**Tom1l2 – TOM1-like protein 2, Mus musculus**

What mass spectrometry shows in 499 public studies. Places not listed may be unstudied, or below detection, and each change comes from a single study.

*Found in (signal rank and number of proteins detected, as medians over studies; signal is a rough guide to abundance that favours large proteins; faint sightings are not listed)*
- dentate gyrus | rank 370 of 3800 (2 studies, 230 to 500)
- midbrain | rank 470 of 5100 (1 study)
- glomeruli | rank 670 of 9700 (1 study)
- plantaris muscle | rank 130 of 300 (1 study)
- cortex | rank 470 of 3400 (4 studies, 330 to 1000)
- ventral tegmental area | rank 480 of 3200 (1 study)
- corpus callosum | rank 610 of 5100 (2 studies, 550 to 670)
- prefrontal cortex | rank 640 of 5600 (4 studies, 540 to 1100)
- olfactory bulb | rank 540 of 3600 (3 studies, 440 to 830)
- hippocampal CA pyramidal cell layer | rank 580 of 3800 (1 study)
- frontal cortex | rank 620 of 4200 (3 studies, 590 to 700)
- dentate gyrus granule cell layer | rank 630 of 3700 (1 study)
- peripheral nerve | rank 570 of 2900 (1 study)
- cerebral cortex | rank 720 of 4500 (15 studies, middle half 590 to 940)
- kidney glomerulus | rank 1000 of 8800 (1 study)
- striatum | rank 750 of 4700 (11 studies, middle half 710 to 910)
- spinal cord | rank 640 of 3300 (5 studies, 480 to 1600)
- brain | rank 750 of 4400 (45 studies, middle half 520 to 1000)
- thalamus | rank 830 of 5200 (2 studies, 600 to 1000)
- hypothalamus | rank 730 of 3900 (9 studies, middle half 610 to 840)
- hippocampus | rank 740 of 4100 (45 studies, middle half 620 to 920)
- mixed forebrain culture | rank 670 of 3300 (1 study)
- podocytes | rank 920 of 5500 (2 studies, 910 to 930)
- sciatic nerve | rank 940 of 5500 (6 studies, 620 to 1700)
- hepatoma cells | rank 1200 of 8600 (1 study)
- cortical GFP-negative cells | rank 730 of 3200 (1 study)
- cerebellum | rank 810 of 3600 (11 studies, middle half 750 to 1100)
- medial prefrontal cortex | rank 660 of 2400 (1 study)
- hippocampal neurons | rank 1200 of 7300 (2 studies, 1100 to 1300)
- forebrain | rank 1000 of 4700 (2 studies, 580 to 1400)
- cortical neurons (Mus musculus with West Nile virus) | rank 1000 of 4800 (1 study)
- lung fibroblasts | rank 1300 of 7100 (1 study)
- motor cortex | rank 700 of 2100 (1 study)
- nucleus accumbens | rank 640 of 1700 (4 studies, 600 to 690)
- ventral mesencephalon | rank 610 of 1500 (1 study)
- dorsal root ganglion | rank 1400 of 7900 (3 studies, 1100 to 1500)
- neural retina | rank 1300 of 6200 (2 studies, 1200 to 1400)
- medial forebrain bundle | rank 630 of 1500 (1 study)
- cortico-hippocampal neurons | rank 1000 of 3800 (1 study)
- pancreatic islets | rank 1300 of 5900 (5 studies, 960 to 1800)
- retina | rank 1100 of 3800 (14 studies, middle half 870 to 1300)
- cultured hippocampal neurons | rank 1200 of 4400 (1 study)
- brainstem | rank 1200 of 5000 (2 studies, 800 to 1600)
- glomerulus | rank 1200 of 5100 (4 studies, 580 to 1800)
- liver endothelial cells | rank 1200 of 4100 (1 study)
- left ventricle | rank 1300 of 4800 (5 studies, 1200 to 1300)
- caudate putamen | rank 700 of 1500 (1 study)
- cortical thymic epithelial cells | rank 1000 of 2900 (1 study)
- quadriceps muscle | rank 1200 of 4200 (2 studies, 560 to 1900)
- inhibitory forebrain neurons | rank 1200 of 3800 (1 study)
- right ventricle | rank 1300 of 4900 (3 studies, 1200 to 1400)
- glomerular endothelial cells | rank 1200 of 4000 (1 study)
- colon epithelium (Mus musculus with Citrobacter rodentium) | rank 1500 of 6300 (1 study)
- left atrium | rank 1400 of 5500 (1 study)
- cerebral microvessels | rank 960 of 2300 (1 study)
- forebrain excitatory neurons | rank 1400 of 4700 (1 study)
- bEnd.3 cells | rank 1500 of 5300 (2 studies, 1300 to 1700)
- cortical neurons | rank 1500 of 5200 (8 studies, middle half 1200 to 1800)
- cortical cultures | rank 1400 of 4200 (1 study)
- intestinal epithelial cells | rank 1800 of 7300 (1 study)
- triceps brachii muscle | rank 940 of 2000 (1 study)
- heart | rank 1300 of 3900 (29 studies, middle half 1100 to 1700)
- full-grown oocytes | rank 1200 of 3200 (2 studies, 960 to 1500)
- heart left ventricle | rank 1500 of 4600 (4 studies, 890 to 2900)
- large intestine | rank 1800 of 7300 (1 study)
- intestinal crypts | rank 1400 of 4100 (1 study)
- NCU10K cells | rank 1300 of 3600 (1 study)
- gonadal adipose tissue | rank 1700 of 6400 (1 study)
- stomach | rank 1900 of 7700 (3 studies, 1700 to 2700)
- paw skin | rank 1800 of 6900 (2 studies, 1600 to 2100)
- primary myoblasts | rank 1700 of 6000 (1 study)
- astrocytes | rank 1900 of 6800 (2 studies, 1700 to 2100)
- hippocampal slice culture | rank 940 of 1700 (1 study)
- rectus femoris muscle | rank 1200 of 2700 (1 study)
- diaphragm | rank 1800 of 6100 (1 study)
- mini-oocytes | rank 1800 of 6000 (1 study)
- primary neurons | rank 2200 of 9200 (1 study)
- liver sinusoidal endothelial cells | rank 1900 of 6500 (1 study)
- embryonic cerebral cortex | rank 1900 of 6200 (2 studies, 1200 to 2500)
- calvarial osteoblasts | rank 1700 of 4800 (1 study)
- skeletal muscle | rank 1500 of 3700 (11 studies, middle half 1200 to 1500)
- brain endothelial cells | rank 1700 of 4300 (5 studies, 1200 to 1800)
- soleus muscle | rank 1700 of 4500 (6 studies, 1300 to 1900)
- brown adipose tissue | rank 1900 of 5300 (7 studies, 1300 to 2600)
- cortical cultures (Mus musculus with Human alphaherpesvirus 1) | rank 1600 of 4100 (1 study)
- iKras PDAC cells | rank 1900 of 5100 (1 study)
- lung | rank 2000 of 5800 (17 studies, middle half 1700 to 2500)
- cardiomyocytes | rank 1500 of 3400 (4 studies, 400 to 2600)
- intestine | rank 2300 of 7600 (3 studies, 1300 to 3100)
- kidney | rank 2000 of 5800 (19 studies, middle half 1700 to 2300)
- Purkinje cells | rank 1400 of 2600 (1 study)
- visceral adipose tissue | rank 2100 of 6300 (2 studies, 2100 to 2200)
- gastrocnemius muscle | rank 1700 of 3800 (4 studies, 1500 to 1900)
- spinal cord stem cell cultures | rank 1900 of 4900 (1 study)
- adipose tissue | rank 2200 of 6500 (1 study)
- epididymal white adipose tissue | rank 2000 of 5500 (4 studies, 1300 to 2400)
- pericytes | rank 2000 of 5000 (1 study)
- oocytes | rank 1700 of 3600 (5 studies, 350 to 3200)
- heart infarct border zone | rank 1500 of 2900 (1 study)
- kidney tubules | rank 2200 of 6100 (2 studies, 1500 to 2900)
- circle of Willis | rank 1800 of 4000 (1 study)
- mesangial cells | rank 1700 of 3500 (1 study)
- subcutaneous adipose tissue | rank 2300 of 6200 (2 studies, 2100 to 2400)
- cardiac outflow tract | rank 2300 of 6200 (1 study)
- neural stem cells | rank 1800 of 4000 (3 studies, 800 to 3500)
- thoracic aorta | rank 2600 of 7900 (1 study)
- subcutaneous white adipose tissue | rank 2300 of 6100 (3 studies, 1700 to 3700)
- testis | rank 2500 of 7200 (5 studies, 1400 to 3300)
- proximal colon | rank 2300 of 5900 (1 study)
- muscle | rank 1800 of 3500 (1 study)
- cardiac endothelial cells | rank 1400 of 2100 (1 study)
- NIH-3T3 cells | rank 2300 of 5700 (5 studies, 1200 to 4100)
- colon | rank 2600 of 7500 (5 studies, 2000 to 4300)
- distal colon | rank 2400 of 6000 (1 study)
- aorta | rank 2000 of 4400 (3 studies, 1600 to 2300)
- tibialis anterior muscle | rank 1500 of 2400 (2 studies, 1400 to 1600)
- lung adenocarcinoma cells | rank 2300 of 5500 (1 study)
- muscle stem cells | rank 2400 of 5900 (2 studies, 2200 to 2600)
- 2-cell embryo | rank 1500 of 2200 (1 study)
- gonadal white adipocytes | rank 2800 of 7600 (1 study)
- ileum | rank 2500 of 6100 (1 study)
- tenocytes | rank 2500 of 6200 (1 study)
- right atrium | rank 2400 of 5500 (2 studies, 1500 to 3300)
- late 2-cell embryo | rank 2400 of 5200 (2 studies, 2000 to 2700)
- small intestine | rank 2600 of 6000 (2 studies, 1800 to 3400)
- late 1-cell embryo | rank 2500 of 5200 (2 studies, 2300 to 2700)
- aortic root | rank 1700 of 2400 (1 study)
- lung tumor | rank 2600 of 5500 (1 study)
- cecum | rank 2200 of 4200 (1 study)
- colon epithelial cells | rank 2600 of 5800 (4 studies, 1900 to 3200)
- fibroblasts | rank 2800 of 6400 (2 studies, 2500 to 3000)
- 4-cell embryo | rank 2100 of 3600 (2 studies, 1400 to 2800)
- sublingual gland | rank 2200 of 3900 (1 study)
- ML-1 cells | rank 3000 of 7000 (1 study)
- jejunum | rank 3100 of 7600 (2 studies, 3100 to 3200)
- ovary | rank 3000 of 6900 (2 studies, 2700 to 3300)
- Neuro-2a cells | rank 3100 of 7200 (2 studies, 3000 to 3200)
- submandibular gland | rank 2300 of 3900 (1 study)
- MIN6 cells | rank 3400 of 8300 (1 study)
- embryonic fibroblasts | rank 3000 of 6400 (20 studies, middle half 2300 to 3400)
- LM3 cells | rank 2800 of 5800 (1 study)
- embryo head | rank 3300 of 7400 (1 study)
- spinal cord neural stem cells | rank 2800 of 5400 (1 study)
- pancreatic epithelial cells | rank 2800 of 5400 (1 study)
- thymus | rank 3400 of 7900 (2 studies, 3300 to 3500)
- skin fibroblasts | rank 2900 of 5400 (1 study)
- MII oocytes | rank 2800 of 5200 (2 studies, 2600 to 3000)
- pancreatic cancer cells | rank 3300 of 7100 (1 study)
- AML12 cells | rank 2500 of 4100 (3 studies, 2500 to 2600)
- Hepa 1-6 cells | rank 3200 of 6100 (2 studies, 2400 to 4000)
- MEF cells | rank 3000 of 5100 (1 study)
- B16-F10 cells | rank 3500 of 7400 (1 study)
- neuroblastoma tumor | rank 3700 of 8200 (2 studies, 3600 to 3800)
- C2C12 cells | rank 3500 of 7200 (1 study)
- C2C12 myotubes | rank 2500 of 3800 (3 studies, 1700 to 2900)
- pancreatic cancer organoids | rank 3000 of 5100 (1 study)
- BMA3.1A7 cells | rank 3100 of 5500 (1 study)
- mIMCD-3 cells | rank 3000 of 5100 (2 studies, 2500 to 3400)
- CLU177 cells | rank 2700 of 4100 (1 study)
- mast cells | rank 3400 of 6600 (1 study)
- nucleus pulposus | rank 2800 of 4300 (1 study)
- liver | rank 3500 of 6400 (23 studies, middle half 3100 to 3900)
- spleen | rank 3900 of 8200 (6 studies, 2300 to 5100)
- neocortex | rank 3100 of 5100 (1 study)
- small cell lung cancer cells | rank 3300 of 5700 (1 study)
- Pfa1 cells | rank 2800 of 4100 (1 study)
- microglia | rank 3300 of 5200 (5 studies, 1900 to 3400)
- Paneth cells (Mus musculus with Salmonella enterica) | rank 3100 of 4600 (1 study)
- Hoxb8-derived macrophages | rank 3300 of 5100 (2 studies, 2900 to 3700)
- pancreas | rank 4000 of 7400 (2 studies, 3400 to 4600)
- BV-2 cells | rank 4000 of 7100 (2 studies, 2700 to 5400)
- B16 cells | rank 3600 of 5600 (1 study)
- bone marrow-derived macrophages | rank 3900 of 6400 (4 studies, 3100 to 4300)
- forearm bone | rank 4000 of 6400 (1 study)
- hippocampal graft (Homo sapiens with Mus musculus) | rank 4300 of 7600 (1 study)
- bone marrow | rank 4400 of 7600 (2 studies, 3500 to 5300)
- round spermatids | rank 4000 of 6100 (2 studies, 3500 to 4500)
- peritoneal macrophages | rank 4300 of 6800 (1 study)
- spermatocytes | rank 4500 of 7000 (1 study)
- cultured microglia | rank 4500 of 7000 (1 study)
- MH22a cells | rank 4300 of 6300 (1 study)
- spermatogonia | rank 4600 of 7300 (1 study)
- hepatocytes | rank 4700 of 7600 (3 studies, 1300 to 5300)
- CD8+ T cells | rank 4800 of 7700 (3 studies, 3500 to 5000)
- IMG microglial cells | rank 4800 of 7700 (2 studies, 4400 to 5300)

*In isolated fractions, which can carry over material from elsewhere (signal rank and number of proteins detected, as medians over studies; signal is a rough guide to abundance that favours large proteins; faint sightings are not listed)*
- hippocampus, cytosol | rank 510 of 7800 (1 study)
- cerebral cortex, cytosol | rank 590 of 8200 (1 study)
- dermal microvascular endothelial cells, extracellular vesicles | rank 450 of 3300 (1 study)
- cortical neuron neurites, neurites | rank 550 of 4500 (1 study)
- cerebral cortex, synaptosomes | rank 850 of 6400 (2 studies, 740 to 960)
- cerebral cortex, synaptoneurosomes | rank 1000 of 8600 (1 study)
- striatum, synaptosomes | rank 970 of 7800 (1 study)
- retina, membranes | rank 730 of 4200 (1 study)
- hippocampus, synaptosomes | rank 800 of 4800 (5 studies, 520 to 910)
- cortical neuron soma, soma | rank 910 of 5800 (1 study)
- brain, synaptic vesicles | rank 760 of 3100 (1 study)
- heart, membranes | rank 990 of 4900 (1 study)
- synaptosomes | rank 790 of 3000 (1 study)
- brain, synaptoneurosomes | rank 1000 of 4300 (1 study)
- frontal cortex, synaptosomes | rank 840 of 2800 (1 study)
- spinal cord, insoluble fraction | rank 980 of 3800 (1 study)
- brain, mitochondria | rank 920 of 3100 (1 study)
- small intestinal epithelial cells, cytosol | rank 1300 of 4900 (1 study)
- brain, membranes | rank 1200 of 3900 (3 studies, 860 to 1200)
- inferior colliculus, synaptosome-enriched P2 fraction | rank 1300 of 4700 (1 study)
- brain microvessels, microvascular fragments | rank 1800 of 9100 (1 study)
- kidney, nuclear extract | rank 1700 of 7200 (1 study)
- bone marrow, cytoplasm | rank 1900 of 7300 (1 study)

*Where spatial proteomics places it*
- cytoplasm | liver

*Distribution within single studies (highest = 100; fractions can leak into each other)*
- podocytes 100, glomerular endothelial cells 65, mesangial cells 33
- brain 100, kidney 25, liver 17
- late 1-cell embryo 100, 4-cell embryo 90, late 2-cell embryo 85, MII oocytes 73, down to blastocyst 28
- brain 100, kidney 35, liver 22
- brain 100, heart 60, kidney 41, skeletal muscle 36, down to liver 10
- dorsal spinal cord 100, dorsal root ganglion 70, sciatic nerve 64, paw skin 26
- fractions of neural stem cells: cytosol 100, whole 94, nucleus 35
- fractions of 4T1 cells: small extracellular vesicles 100, blebbisomes 58, large extracellular vesicles 48, motile vesicles 43, down to 2800 g pellet 27

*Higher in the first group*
- 4 weeks vs 1 week of age [brain of C57BL/6J mice]: 2.3x (n=9)
- Beng50 vs untreated, wild-type cells [cultured mouse cells with wild-type ZNG1]: 2.5x (n=4)
- ZNG1 mutant vs wild type, both with Beng50 [cultured mouse cells with mutant ZNG1 vs cultured mouse cells with wild-type ZNG1]: 2.1x (n=4)
- LPS (24 h) vs untreated, in wild type cells [immortalized adult-derived mouse microglial (IMG) cells]: 1.7x (n=3)
- LPS (24 h) vs untreated, in Kdm5b knockout cells [immortalized adult-derived mouse microglial (IMG) cells]: 1.6x (n=3)
- Pam3CSK4 (100 ng/mL, 6 h) vs untreated [immortalized bone-marrow-derived macrophages from mice]: 2x (n=3)
- Pam3CSK4 priming then transfected Kdo2-lipid A vs untreated [immortalized bone-marrow-derived macrophages from mice]: 2.4x (n=3)
- Pam3CSK4 priming then transfected lipid IVa vs untreated [immortalized bone-marrow-derived macrophages from mice]: 2.2x (n=3)
- differentiated enterocyte-like state (Wnt inhibition with IWP-2) vs crypt-like state (Wnt stimulation with CHIR99021) [mini-gut organoids grown from mouse Lgr5+ intestinal stem cells in Matrigel]: 4.2x (n=3)
- differentiated (Wnt inhibition, IWP-2) vs crypt-like (Wnt stimulation, CHIR99021) [mini-gut organoids grown in Matrigel from mouse Lgr5+ intestinal stem cells]: 4.5x (n=3)
- 4-OHT-induced Cdk8 deletion (Cdk8/19 knockout) vs ethanol vehicle [small intestinal organoids from VillinCreER T2 Cdk8 flox/flox Cdk19 knockout mice]: 1.5x (n=3)
- hepatocyte Tsc1 knockout with RagA GTP vs wild type [livers of adult female mice after 24 h fasting]: 1.5x (n=4)
- hepatocyte-specific Atg7 knockout vs control [cytoplasmic fraction of livers from 3-month-old C57BL/6 mice]: 2.6x
- hepatocyte Atg7 knockout with p62 S351A vs control [cytoplasmic fraction of livers from 3-month-old C57BL/6 mice]: 2.2x
- Ndufs4 knockout vs non-targeting control [allograft tumors of mouse melanoma cells grown in C57BL/6 mice]: 1.4x (n=4)
- E15.5 vs E14 [neocortex lysate of CD-1 mice]: 1.6x (n=3)
- postnatal day 5 vs day 2 [oocytes isolated from mouse ovaries]: 2x (n=6)
- postnatal day 15 vs day 10 [oocytes isolated from mouse ovaries]: 1.6x (n=6)
- rd10 retinal degeneration vs wild type, both dark-reared [retina of dark-reared C57BL/6J mice at about postnatal day 37]: 1.5x (n=4)
- zygotene vs leptotene spermatocytes [sorted male germ cells from mouse testis]: 2.5x (n=3)
- smooth muscle-specific LRP1 knockout vs wild type [superior mesenteric artery of 14-week-old mice]: quantified only in LRP1 knockout (n=4)

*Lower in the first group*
- activated vs naive [primary B cells from mouse lymph nodes]: 3x (n=3)
- LPS and IL-4 (24 h) vs naive [CD19+ B cells sorted from lymph nodes of adult C57BL/6 mice]: 1.8x (n=3)
- anti-CD40 (40 h) vs naive [B cells purified from lymph nodes of adult C57BL/6 mice]: 2.9x (n=3)
- anti-IgM + anti-CD40 + IL-4 (40 h) vs naive [B cells purified from lymph nodes of adult C57BL/6 mice]: 2.4x (n=3)
- sorafenib vs DMSO [C2C12 mouse myotubes]: 1.7x (n=3)
- wild-type C. rodentium-attached cells (6 dpi) vs uninfected [EpCAM+ colonic epithelial cells sorted from distal colon of C57BL/6 mice]: 1.6x (n=3)
- CRM12 C. rodentium-attached cells (6 dpi) vs uninfected [EpCAM+ colonic epithelial cells sorted from distal colon of C57BL/6 mice]: 1.5x (n=3)
- CYLD-deficient vs wild-type, day 3 of reprogramming [mouse embryonic fibroblasts and early iPSC colonies during reprogramming with Yamanaka factors]: 1.6x (n=3)
- CYLD-deficient vs wild-type, day 4 of reprogramming [mouse embryonic fibroblasts and early iPSC colonies during reprogramming with Yamanaka factors]: 1.9x (n=3)
- 4 weeks high-fat diet then 4 weeks chow vs 8 weeks regular chow [epididymal visceral white adipose tissue of mice]: 2.4x (n=5)
- medium from Atg7 knockout adipocytes vs medium from wild type adipocytes, both on high-fat diet [medium conditioned for 24 h by gonadal white adipose tissue adipocytes from high-fat-diet-fed mice]: 1.6x (n=4)
- heterozygous Chchd10 mutant knock-in vs wild type [heart tissue of mice]: 1.3x (n=4)
- wild-type Citrobacter rodentium infection vs uninfected [intestinal epithelial cells isolated from the colon of mice]: 1.3x (n=2)
- unilateral ureteral obstruction vs sham operation [kidney of adult mice]: quantified only in Sham (n=5)
- CGI-58 ASO vs control ASO, both on CDAHFD [liver of mice fed a choline-deficient, L-amino acid-defined, high-fat diet]: 1.7x (n=6)
- p62 T352A knock-in vs p62 wild type, both with hepatocyte Atg7 knockout [cytoplasmic fraction of livers from 3-month-old C57BL/6 mice]: 1.9x
- day 21 vs day 7 of osteogenic differentiation [matrix vesicles isolated from extracellular matrix of MC3T3-E1 mouse osteoblast cultures]: 2.4x (n=3)
- osmotic stress (sucrose 450 mosm/L, 24 h) vs control medium, both mock transfected [mouse embryonic fibroblast (MEF) cells]: 1.9x (n=5)
- valinomycin vs vehicle [mouse NIH-3T3 fibroblasts]: 2.1x (n=3)
- cycloheximide vs control [mouse NIH/3T3 fibroblasts]: 1.5x (n=4)
- 24 h 2D culture of primary hepatocytes vs whole liver [primary hepatocytes isolated from liver of adult male C57BL/6NTac mice and 2D-cultured vs liver of adult male C57BL/6NTac mice]: 2.4x (n=8)
- IFN-γ and LPS (24 h) vs untreated [mouse RAW264.7 macrophage cell line]: 2.9x (n=3, technical repeats)

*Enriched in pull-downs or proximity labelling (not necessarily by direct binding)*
- 10 µM sterculic acid vs vehicle, no LPS [streptavidin pull-downs of biotin-tetrazine clicked proteins from mouse DC2.4 dendritic cells]: 2x (n=3)
- 10 µM sterculic acid vs vehicle, both after 100 ng/mL LPS for 24 h [streptavidin pull-downs of biotin-tetrazine clicked proteins from mouse DC2.4 dendritic cells]: 2.3x (n=3)
- TMEM192-3xHA anti-HA LysoIP vs untagged background, cells without human APOE [anti-HA lysosome immunoprecipitates from mouse Neuro-2a neuroblastoma cells]: 20x (n=3)
- TMEM192-3xHA anti-HA LysoIP vs untagged background, cells expressing human APOE3 [anti-HA lysosome immunoprecipitates from mouse Neuro-2a neuroblastoma cells]: 14x (n=3)
- TMEM192-3xHA anti-HA LysoIP vs untagged background, cells expressing human APOE4 [anti-HA lysosome immunoprecipitates from mouse Neuro-2a neuroblastoma cells]: 10x (n=3)
- APEX2 labeling vs APEX2-negative control [streptavidin pull-downs from striatum of adult mice with APEX2 expressed in dopaminergic neurons]: 12x (n=4)

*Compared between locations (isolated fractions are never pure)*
- MoVes vs small EVs [extracellular vesicles from mouse 4T1 breast cancer cells]: 2.1x lower (n=3)
- brain capillary fraction vs whole brain lysate [Mus musculus]: 2.1x lower (n=4)
- isolated brain endothelial cells vs full brain tissue [Mus musculus]: 2.4x lower (n=4)
- GFP-positive interneurons vs GFP-negative cells, both from sham mice [Mus musculus]: 3.7x lower (n=6)
- kidney vs brain [Mus musculus]: 4.1x lower (n=2)
- kidney vs brain [Mus musculus]: 2.9x lower (n=2)
- kidney vs liver, ZT4 [Mus musculus nuclear extract]: 6.5x higher (n=3)
- kidney vs liver, ZT7 [Mus musculus nuclear extract]: 3.1x higher (n=3)
- kidney vs liver, ZT10 [Mus musculus nuclear extract]: 3.4x higher (n=3)
- liver vs brain [Mus musculus]: 5.8x lower (n=2)
- liver vs brain [Mus musculus]: 4.6x lower (n=2)
- lung vs liver, ZT7 [Mus musculus nuclear extract]: 2.5x higher (n=3)
- lung vs liver, ZT10 [Mus musculus nuclear extract]: 3.4x higher (n=3)
- mesangial cells vs endothelial cells [Mus musculus]: 1.9x lower (n=5)
- nucleus vs whole cell input [mouse neural stem cells]: 2.7x lower (n=4)
- nucleus vs cytosol [mouse neural stem cells]: 2.9x lower (n=4)
- podocytes vs endothelial cells [Mus musculus]: 1.5x higher (n=5)
- outer nuclear layer vs photoreceptor segments, in control mice [Mus musculus]: 1.8x lower (n=6)

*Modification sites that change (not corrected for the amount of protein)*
- S160 and/or T164 phosphorylation (Q5SRX1): P301S (PS19) tauopathy model vs wild type [brain (anterior left hemisphere) of mice]: 2.1x higher (n=4)
- S394 phosphorylation (Q5SRX1): insulin (100 nM, 10 min) vs no insulin, in dexamethasone-treated cells [mouse 3T3-L1 adipocytes differentiated in culture]: 2.4x higher (n=4)
- S394 phosphorylation (Q5SRX1): insulin (100 nM, 10 min) vs no insulin, in MPQ-treated cells [mouse 3T3-L1 adipocytes differentiated in culture]: 2.6x higher (n=4)
- S394 phosphorylation (Q5SRX1): chronic insulin vs untreated, both insulin-stimulated [mouse 3T3-L1 adipocytes differentiated in culture]: 1.9x lower (n=4)
- S500 phosphorylation (Q5SRX1): human ULK1 re-expression vs vector control, both starved in HBSS [ULK1/ULK2 double knockout mouse embryonic fibroblasts]: 4.1x higher (n=5)
- Y404 phosphotyrosine (Q5SRX1): Fgfr2 lacking exon 18 vs full-length Fgfr2 [mouse NMuMG mammary epithelial cells stably expressing the indicated construct]: 1.6x higher (n=3)